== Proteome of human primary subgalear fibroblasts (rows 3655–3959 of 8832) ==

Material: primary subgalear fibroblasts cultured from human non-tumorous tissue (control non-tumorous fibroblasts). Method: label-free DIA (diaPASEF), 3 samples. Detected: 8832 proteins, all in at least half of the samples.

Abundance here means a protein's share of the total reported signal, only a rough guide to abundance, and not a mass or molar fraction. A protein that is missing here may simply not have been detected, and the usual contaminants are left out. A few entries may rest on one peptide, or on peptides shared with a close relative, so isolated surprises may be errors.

PHLDB2 (Pleckstrin homology-like domain family B member 2): 33 ppm; MRPL38 (Large ribosomal subunit protein mL38): 33 ppm; SNTA1 (Alpha-1-syntrophin): 33 ppm; MCM2 (DNA replication licensing factor MCM2): 33 ppm; HCCS (Holocytochrome c-type synthase): 33 ppm; MCM7 (DNA replication licensing factor MCM7): 33 ppm; PLSCR1 (Phospholipid scramblase 1): 33 ppm; FUT8 (Alpha-(1,6)-fucosyltransferase): 33 ppm; MACROH2A2 (Core histone macro-H2A.2): 33 ppm.
TXN2 (Thioredoxin, mitochondrial): 33 ppm; SF3B5 (Splicing factor 3B subunit 5): 33 ppm; RABL6 (Rab-like protein 6): 33 ppm; WDR91 (WD repeat-containing protein 91): 33 ppm; LMOD1 (Leiomodin-1): 33 ppm; NARS2 (Asparaginyl-tRNA synthetase): 33 ppm; RHOT1 (Mitochondrial Rho GTPase 1): 33 ppm; GGA2 (ADP-ribosylation factor-binding protein GGA2): 33 ppm; GLUL (Glutamine synthetase): 33 ppm.
CTTNBP2NL (CTTNBP2 N-terminal-like protein): 33 ppm; ASAP2 (Arf-GAP with SH3 domain, ANK repeat and PH domain-containing protein 2): 33 ppm; NDE1 (Nuclear distribution protein nudE homolog 1): 33 ppm; EFHD1 (EF-hand domain-containing protein D1): 33 ppm; NEDD4L (E3 ubiquitin-protein ligase NEDD4-like): 32 ppm; HEMK2 (Methyltransferase HEMK2): 32 ppm; RNF126 (E3 ubiquitin-protein ligase RNF126): 32 ppm; PGGT1B (Geranylgeranyl transferase type-1 subunit beta): 32 ppm; DYNLT3 (Dynein light chain Tctex-type 3): 32 ppm.
NFATC4 (Nuclear factor of activated T-cells, cytoplasmic 4): 32 ppm; TRIM5 (Tripartite motif-containing protein 5): 32 ppm; AGTPBP1 (Cytosolic carboxypeptidase 1): 32 ppm; DHX30 (ATP-dependent RNA helicase DHX30): 32 ppm; PDGFRA (Platelet-derived growth factor receptor alpha): 32 ppm; MFN1 (Mitofusin-1): 32 ppm; QSOX1 (Sulfhydryl oxidase 1): 32 ppm; VPS36 (Vacuolar protein-sorting-associated protein 36): 32 ppm; NDUFB7 (NADH dehydrogenase [ubiquinone] 1 beta subcomplex subunit 7): 32 ppm.
LCLAT1 (Lysocardiolipin acyltransferase 1): 32 ppm; FBXO30 (F-box only protein 30): 32 ppm; ULK1 (Serine/threonine-protein kinase ULK1): 32 ppm; PCID2 (PCI domain-containing protein 2): 32 ppm; ALG11 (GDP-Man:Man(3)GlcNAc(2)-PP-Dol alpha-1,2-mannosyltransferase): 32 ppm; ITCH (E3 ubiquitin-protein ligase Itchy homolog): 32 ppm; TIMM8A (Mitochondrial import inner membrane translocase subunit Tim8 A): 32 ppm; HPF1 (Histone PARylation factor 1): 32 ppm; MYH14 (Myosin-14): 32 ppm.
PC (Pyruvate carboxylase, mitochondrial): 32 ppm; LAMA2 (Laminin subunit alpha-2): 32 ppm; PLCL2 (Inactive phospholipase C-like protein 2): 32 ppm; PCOLCE (Procollagen C-endopeptidase enhancer 1): 32 ppm; APBB2 (Amyloid beta precursor protein binding family B member 2): 32 ppm; MAP4K5 (Mitogen-activated protein kinase kinase kinase kinase 5): 32 ppm; TRIM16 (Tripartite motif-containing protein 16): 32 ppm; SLC16A7 (Monocarboxylate transporter 2): 32 ppm; ARMH3 (Armadillo-like helical domain-containing protein 3): 32 ppm.
ABCC4 (ATP-binding cassette sub-family C member 4): 32 ppm; MRPL45 (Large ribosomal subunit protein mL45): 32 ppm; TMEM184C (Transmembrane protein 184C): 32 ppm; CHD3 (Chromodomain-helicase-DNA-binding protein 3): 32 ppm; ARHGAP12 (Rho GTPase-activating protein 12): 32 ppm; HPS3 (BLOC-2 complex member HPS3): 32 ppm; LRCH4 (Leucine-rich repeat and calponin homology domain-containing protein 4): 32 ppm; TSC22D4 (TSC22 domain family protein 4): 32 ppm; UPF2 (Regulator of nonsense transcripts 2): 32 ppm.
MED15 (Mediator of RNA polymerase II transcription subunit 15): 32 ppm; EXD2 (Exonuclease 3'-5' domain-containing protein 2): 32 ppm; TMX2 (Thioredoxin-related transmembrane protein 2): 32 ppm; SYNM (Synemin): 32 ppm; AP1G2 (AP-1 complex subunit gamma-like 2): 32 ppm; F2R (Proteinase-activated receptor 1): 32 ppm; OSBPL11 (Oxysterol-binding protein-related protein 11): 32 ppm; SEPTIN8 (Septin-8): 32 ppm; PPIE (Peptidyl-prolyl cis-trans isomerase E): 32 ppm.
FAR1 (Fatty acyl-CoA reductase 1): 32 ppm; HECW2 (E3 ubiquitin-protein ligase HECW2): 32 ppm; GOLM2 (Protein GOLM2): 32 ppm; SFT2D2 (Vesicle transport protein SFT2B): 32 ppm; FUCA2 (Plasma alpha-L-fucosidase): 32 ppm; NT5DC3 (5'-nucleotidase domain-containing protein 3): 32 ppm; LARS2 (Leucine--tRNA ligase, mitochondrial): 32 ppm; GOLGA5 (Golgin subfamily A member 5): 32 ppm; ITGB4 (Integrin beta-4): 32 ppm.
SLC1A4 (Neutral amino acid transporter A): 32 ppm; ENO3 (Beta-enolase): 32 ppm; SLC2A6 (Solute carrier family 2, facilitated glucose transporter member 6): 32 ppm; PIK3C2A (Phosphatidylinositol 4-phosphate 3-kinase C2 domain-containing subunit alpha): 31 ppm; SSH3 (Protein phosphatase Slingshot homolog 3): 31 ppm; HYI (Putative hydroxypyruvate isomerase): 31 ppm; ARL15 (ADP-ribosylation factor-like protein 15): 31 ppm; PRKAG2 (5'-AMP-activated protein kinase subunit gamma-2): 31 ppm; FIP1L1 (Pre-mRNA 3'-end-processing factor FIP1): 31 ppm.
SNF8 (Vacuolar-sorting protein SNF8): 31 ppm; CLCN3 (H(+)/Cl(-) exchange transporter 3): 31 ppm; AKT3 (RAC-gamma serine/threonine-protein kinase): 31 ppm; MSRB3 (Methionine-R-sulfoxide reductase B3): 31 ppm; LXN (Latexin): 31 ppm; RBMS2 (RNA-binding motif, single-stranded-interacting protein 2): 31 ppm; VWA8 (von Willebrand factor A domain-containing protein 8): 31 ppm; ACSF3 (Malonate--CoA ligase ACSF3, mitochondrial): 31 ppm; UGCG (Ceramide glucosyltransferase): 31 ppm.
PAK1 (Serine/threonine-protein kinase PAK 1): 31 ppm; RHOBTB3 (Rho-related BTB domain-containing protein 3): 31 ppm; NAA35 (N-alpha-acetyltransferase 35, NatC auxiliary subunit): 31 ppm; BBS7 (BBSome complex member BBS7): 31 ppm; FUT11 (GDP-fucose protein O-fucosyltransferase 4): 31 ppm; GIT2 (ARF GTPase-activating protein GIT2): 31 ppm; TJP2 (Tight junction protein 2): 31 ppm; CLCC1 (Chloride channel CLIC-like protein 1): 31 ppm; MRPS26 (Small ribosomal subunit protein mS26): 31 ppm.
COMMD7 (COMM domain-containing protein 7): 31 ppm; IWS1 (Protein IWS1 homolog): 31 ppm; DIAPH2 (Protein diaphanous homolog 2): 31 ppm; MVK (Mevalonate kinase): 31 ppm; THOC2 (THO complex subunit 2): 31 ppm; GGA1 (ADP-ribosylation factor-binding protein GGA1): 31 ppm; RPF2 (Ribosome production factor 2 homolog): 31 ppm; SMYD5 (Protein-lysine N-trimethyltransferase SMYD5): 31 ppm; FRMD6 (FERM domain-containing protein 6): 31 ppm.
ISLR (Immunoglobulin superfamily containing leucine-rich repeat protein): 31 ppm; DNAH9 (Dynein axonemal heavy chain 9): 31 ppm; PCDHGC3 (Protocadherin gamma-C3): 31 ppm; TCOF1 (Treacle protein): 31 ppm; RILPL1 (RILP-like protein 1): 31 ppm; TPCN1 (Two pore channel protein 1): 31 ppm; F8A1 (40-kDa huntingtin-associated protein): 31 ppm; OTULIN (Ubiquitin thioesterase otulin): 31 ppm; DLGAP4 (Disks large-associated protein 4): 31 ppm.
RBM25 (RNA-binding protein 25): 31 ppm; COX20 (Cytochrome c oxidase assembly protein COX20, mitochondrial): 31 ppm; PTPN9 (Tyrosine-protein phosphatase non-receptor type 9): 31 ppm; ILKAP (Integrin-linked kinase-associated serine/threonine phosphatase 2C): 31 ppm; ARFGEF1 (Brefeldin A-inhibited guanine nucleotide-exchange protein 1): 31 ppm; NOSIP (Nitric oxide synthase-interacting protein): 31 ppm; DPY19L3 (Protein C-mannosyl-transferase DPY19L3): 31 ppm; TRADD (Tumor necrosis factor receptor type 1-associated DEATH domain protein): 31 ppm; SUPT6H (Transcription elongation factor SPT6): 31 ppm.
ATG2B (Autophagy-related protein 2 homolog B): 31 ppm; LAS1L (Ribosomal biogenesis protein LAS1L): 31 ppm; QTRT1 (Queuine tRNA-ribosyltransferase catalytic subunit 1): 31 ppm; NMI (N-myc-interactor): 31 ppm; U2SURP (U2 snRNP-associated SURP motif-containing protein): 31 ppm; MT-ND2 (NADH-ubiquinone oxidoreductase chain 2): 31 ppm; BPTF (Nucleosome-remodeling factor subunit BPTF): 31 ppm; DDX27 (Probable ATP-dependent RNA helicase DDX27): 31 ppm; LDAH (Lipid droplet-associated hydrolase): 31 ppm.
NDUFB3 (NADH dehydrogenase [ubiquinone] 1 beta subcomplex subunit 3): 31 ppm; NME3 (Nucleoside diphosphate kinase 3): 31 ppm; VRK1 (Serine/threonine-protein kinase VRK1): 31 ppm; PNKD (Probable thioesterase PNKD): 31 ppm; KDELR2 (ER lumen protein-retaining receptor 2): 31 ppm; FAM8A1 (Protein FAM8A1): 31 ppm; PRPF3 (U4/U6 small nuclear ribonucleoprotein Prp3): 31 ppm; NBR1 (Next to BRCA1 gene 1 protein): 31 ppm; SNX21 (Sorting nexin-21): 31 ppm.
ATG9A (Autophagy-related protein 9A): 31 ppm; LMAN2L (VIP36-like protein): 31 ppm; CDKN2AIP (CDKN2A-interacting protein): 31 ppm; STARD13 (StAR-related lipid transfer protein 13): 31 ppm; CISD1 (CDGSH iron-sulfur domain-containing protein 1): 31 ppm; HLA-H (Putative HLA class I histocompatibility antigen, alpha chain H): 31 ppm; KCT2 (Keratinocyte-associated transmembrane protein 2): 31 ppm; WIPI2 (WD repeat domain phosphoinositide-interacting protein 2): 31 ppm; LUM (Lumican): 31 ppm.
PLTP (Phospholipid transfer protein): 30 ppm; UBAC1 (Ubiquitin-associated domain-containing protein 1): 30 ppm; NMNAT1 (Nicotinamide/nicotinic acid mononucleotide adenylyltransferase 1): 30 ppm; PIK3CA (Phosphatidylinositol 4,5-bisphosphate 3-kinase catalytic subunit alpha isoform): 30 ppm; THEM6 (Protein THEM6): 30 ppm; CBL (E3 ubiquitin-protein ligase CBL): 30 ppm; GDF15 (Growth/differentiation factor 15): 30 ppm; ARHGAP10 (Rho GTPase-activating protein 10): 30 ppm; TBCEL (Tubulin-specific chaperone cofactor E-like protein): 30 ppm.
PIK3R1 (Phosphatidylinositol 3-kinase regulatory subunit alpha): 30 ppm; SF3B4 (Splicing factor 3B subunit 4): 30 ppm; CHPF (Chondroitin sulfate synthase 2): 30 ppm; SPG7 (Mitochondrial inner membrane m-AAA protease component paraplegin): 30 ppm; MIOS (GATOR2 complex protein MIOS): 30 ppm; EPM2AIP1 (EPM2A-interacting protein 1): 30 ppm; ZNF706 (Zinc finger protein 706): 30 ppm; TRAPPC6B (Trafficking protein particle complex subunit 6B): 30 ppm; INPPL1 (Phosphatidylinositol 3,4,5-trisphosphate 5-phosphatase 2): 30 ppm.
MAN2C1 (Alpha-mannosidase 2C1): 30 ppm; PATL1 (Protein PAT1 homolog 1): 30 ppm; PIP4K2A (Phosphatidylinositol 5-phosphate 4-kinase type-2 alpha): 30 ppm; MICALL2 (MICAL-like protein 2): 30 ppm; NDUFA2 (NADH dehydrogenase [ubiquinone] 1 alpha subcomplex subunit 2): 30 ppm; TMEM120A (Transmembrane protein 120A): 30 ppm; CDK6 (Cyclin-dependent kinase 6): 30 ppm; UBR1 (E3 ubiquitin-protein ligase UBR1): 30 ppm; SPATA20 (Spermatogenesis-associated protein 20): 30 ppm.
BACH1 (Transcription regulator protein BACH1): 30 ppm; GSTM4 (Glutathione S-transferase Mu 4): 30 ppm; AHCYL2 (Adenosylhomocysteinase 3): 30 ppm; MRTO4 (mRNA turnover protein 4 homolog): 30 ppm; RNF31 (E3 ubiquitin-protein ligase RNF31): 30 ppm; UQCC2 (Ubiquinol-cytochrome c reductase complex assembly factor 2): 30 ppm; CRYZL1 (Quinone oxidoreductase-like protein 1): 30 ppm; ELMOD2 (ELMO domain-containing protein 2): 30 ppm; SYNJ2 (Synaptojanin-2): 30 ppm.
TBCK (TBC domain-containing protein kinase-like protein): 30 ppm; SEH1L (Nucleoporin SEH1): 30 ppm; TGFBRAP1 (Transforming growth factor-beta receptor-associated protein 1): 30 ppm; SCARB1 (Scavenger receptor class B member 1): 30 ppm; NAGA (Alpha-N-acetylgalactosaminidase): 30 ppm; HTATIP2 (Protein HTATIP2): 30 ppm; MRI1 (Methylthioribose-1-phosphate isomerase): 30 ppm; EXOSC6 (Exosome complex component MTR3): 30 ppm; FAM234A (Protein FAM234A): 30 ppm.
MRPL2 (Large ribosomal subunit protein uL2m): 30 ppm; CCDC43 (Coiled-coil domain-containing protein 43): 30 ppm; NUBP1 (Cytosolic Fe-S cluster assembly factor NUBP1): 30 ppm; TATDN1 (Deoxyribonuclease TATDN1): 30 ppm; AKAP8L (A-kinase anchor protein 8-like): 30 ppm; ACOX1 (Peroxisomal acyl-coenzyme A oxidase 1): 30 ppm; CCDC92 (Coiled-coil domain-containing protein 92): 30 ppm; RASGRP2 (RAS guanyl-releasing protein 2): 30 ppm; ZFYVE1 (Zinc finger FYVE domain-containing protein 1): 30 ppm.
ZRANB2 (Zinc finger Ran-binding domain-containing protein 2): 30 ppm; ZNRD2 (Protein ZNRD2): 30 ppm; PPP2CB (Serine/threonine-protein phosphatase 2A catalytic subunit beta isoform): 30 ppm; NEMF (Ribosome quality control complex subunit NEMF): 30 ppm; DLG5 (Disks large homolog 5): 30 ppm; FLCN (Folliculin): 30 ppm; FAM120C (Constitutive coactivator of PPAR-gamma-like protein 2): 30 ppm; SLC35C1 (GDP-fucose transporter 1): 30 ppm; CBFB (Core-binding factor subunit beta): 30 ppm.
ANGPTL2 (Angiopoietin-related protein 2): 30 ppm; ERCC4 (DNA repair endonuclease XPF): 30 ppm; NTN4 (Netrin-4): 30 ppm; SYT11 (Synaptotagmin-11): 30 ppm; SMCHD1 (Structural maintenance of chromosomes flexible hinge domain-containing protein 1): 30 ppm; ME3 (NADP-dependent malic enzyme, mitochondrial): 30 ppm; HMGA2 (High mobility group protein HMGI-C): 30 ppm; INTS11 (Integrator complex subunit 11): 30 ppm; SUFU (Suppressor of fused homolog): 30 ppm.
ATP9B (Probable phospholipid-transporting ATPase IIB): 30 ppm; CSTF2 (Cleavage stimulation factor subunit 2): 29 ppm; TMEM47 (Transmembrane protein 47): 29 ppm; MPG (DNA-3-methyladenine glycosylase): 29 ppm; RMDN2 (Regulator of microtubule dynamics protein 2): 29 ppm; PTGR3 (Prostaglandin reductase 3): 29 ppm; CCN2 (CCN family member 2): 29 ppm; METTL26 (Methyltransferase-like 26): 29 ppm; RPA2 (Replication protein A 32 kDa subunit): 29 ppm.
SESN2 (Sestrin-2): 29 ppm; ABCB7 (Iron-sulfur clusters transporter ABCB7, mitochondrial): 29 ppm; COG4 (Conserved oligomeric Golgi complex subunit 4): 29 ppm; TMEM53 (Transmembrane protein 53): 29 ppm; POGZ (Pogo transposable element with ZNF domain): 29 ppm; CCNK (Cyclin-K): 29 ppm; PPP1R21 (Protein phosphatase 1 regulatory subunit 21): 29 ppm; CDC23 (Cell division cycle protein 23 homolog): 29 ppm; NECTIN3 (Nectin-3): 29 ppm.
SIL1 (Nucleotide exchange factor SIL1): 29 ppm; GSK3A (Glycogen synthase kinase-3 alpha): 29 ppm; RABIF (Guanine nucleotide exchange factor MSS4): 29 ppm; PPT1 (Palmitoyl-protein thioesterase 1): 29 ppm; MKRN2 (E3 ubiquitin-protein ligase makorin-2): 29 ppm; PUM1 (Pumilio homolog 1): 29 ppm; MBLAC2 (Acyl-coenzyme A thioesterase MBLAC2): 29 ppm; RNF14 (E3 ubiquitin-protein ligase RNF14): 29 ppm; TXNDC9 (Thioredoxin domain-containing protein 9): 29 ppm.
CRBN (Protein cereblon): 29 ppm; SYDE1 (Rho GTPase-activating protein SYDE1): 29 ppm; GTF3C3 (General transcription factor 3C polypeptide 3): 29 ppm; CLPTM1L (Lipid scramblase CLPTM1L): 29 ppm; MRPL10 (Large ribosomal subunit protein uL10m): 29 ppm; SMURF2 (E3 ubiquitin-protein ligase SMURF2): 29 ppm; SELENOF (Selenoprotein F): 29 ppm; HEG1 (Protein HEG homolog 1): 29 ppm; MRPL50 (Large ribosomal subunit protein mL50): 29 ppm.
C1GALT1 (Glycoprotein-N-acetylgalactosamine 3-beta-galactosyltransferase 1): 29 ppm; MINK1 (Misshapen-like kinase 1): 29 ppm; RAB4A (Ras-related protein Rab-4A): 29 ppm; PUM3 (Pumilio homolog 3): 29 ppm; TTC9C (Tetratricopeptide repeat protein 9C): 29 ppm; MOB3A (MOB kinase activator 3A): 29 ppm; VCPIP1 (Deubiquitinating protein VCPIP1): 29 ppm; MRAS (Ras-related protein M-Ras): 29 ppm; SRA1 (Steroid receptor RNA activator 1): 29 ppm.
ABCA8 (ABC-type organic anion transporter ABCA8): 29 ppm; CNOT9 (CCR4-NOT transcription complex subunit 9): 29 ppm; SOS1 (Son of sevenless homolog 1): 29 ppm; AGO2 (Protein argonaute-2): 29 ppm; SCAMP4 (Secretory carrier-associated membrane protein 4): 29 ppm; NELFCD (Negative elongation factor C/D): 29 ppm; CNN1 (Calponin-1): 29 ppm; TACO1 (Translational activator of cytochrome c oxidase 1): 29 ppm; DDI2 (Protein DDI1 homolog 2): 29 ppm.
CRADD (Death domain-containing protein CRADD): 29 ppm; TPMT (Thiopurine S-methyltransferase): 29 ppm; KIF13A (Kinesin-like protein KIF13A): 29 ppm; UBAP1 (Ubiquitin-associated protein 1): 29 ppm; CENPE (Centromere-associated protein E): 29 ppm; ACAN (Aggrecan core protein): 29 ppm; SLC5A3 (Sodium/myo-inositol cotransporter): 29 ppm; ZFYVE19 (Abscission/NoCut checkpoint regulator): 29 ppm; UBE2E2 (Ubiquitin-conjugating enzyme E2 E2): 29 ppm.
RAB28 (Ras-related protein Rab-28): 29 ppm; EBP (3-beta-hydroxysteroid-Delta(8),Delta(7)-isomerase): 29 ppm; S100A8 (Protein S100-A8): 29 ppm; PWP2 (Periodic tryptophan protein 2 homolog): 29 ppm; ALG9 (Alpha-1,2-mannosyltransferase ALG9): 29 ppm; TNPO2 (Transportin-2): 28 ppm; ANAPC7 (Anaphase-promoting complex subunit 7): 28 ppm; ACAD10 (Acyl-CoA dehydrogenase family member 10): 28 ppm.